C20H16orf89 (Chromosome 20 C16orf89 homolog) in Macaca mulatta

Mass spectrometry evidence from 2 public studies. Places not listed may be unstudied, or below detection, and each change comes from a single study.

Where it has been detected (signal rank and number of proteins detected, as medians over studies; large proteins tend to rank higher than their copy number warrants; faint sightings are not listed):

- thyroid gland  no. 2500 of 5000 (1 study)

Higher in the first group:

- gestation day 110 vs day 85 [albumin-depleted amniotic fluid from pregnant rhesus macaques]: 2.4-fold (n=7)
- gestation day 135 vs day 85 [albumin-depleted amniotic fluid from pregnant rhesus macaques]: 3.2-fold (n=7)